Title: DCX (Doublecortin) in Gallus gallus

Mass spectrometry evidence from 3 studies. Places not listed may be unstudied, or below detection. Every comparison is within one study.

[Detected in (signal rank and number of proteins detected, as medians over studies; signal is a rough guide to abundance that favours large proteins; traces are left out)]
- skeletal muscle — rank 510 of 1000 (1 study)
- midbrain — rank 1400 of 5800 (1 study)
- chondrogenic micromass culture — rank 2600 of 5900 (1 study)

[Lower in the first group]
- day 15 vs day 1 of chondrogenic culture, in chondrogenic micromass cultures from chicken embryonic limb bud chondroprogenitor cells: quantified only in Day 1 (n=3)
- day 6 vs day 1 of chondrogenic culture, in chondrogenic micromass cultures from chicken embryonic limb bud chondroprogenitor cells: 3.2× (n=3)